Title: I79_024894 – 26S proteasome non-ATPase regulatory subunit 13 in Cricetulus griseus

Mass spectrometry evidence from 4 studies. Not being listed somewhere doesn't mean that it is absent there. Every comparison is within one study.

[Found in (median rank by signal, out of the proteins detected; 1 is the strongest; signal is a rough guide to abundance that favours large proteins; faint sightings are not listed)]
- CHO-K1 cells  #940 of 4400 (3 studies, 670 to 1100)
- CHO-K1GS cells  #1400 of 4700 (1 study)

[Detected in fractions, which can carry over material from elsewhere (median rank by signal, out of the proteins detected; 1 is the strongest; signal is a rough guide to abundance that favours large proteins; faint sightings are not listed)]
- CHO cells, subcellular fractions pooled  #1200 of 4600 (1 study)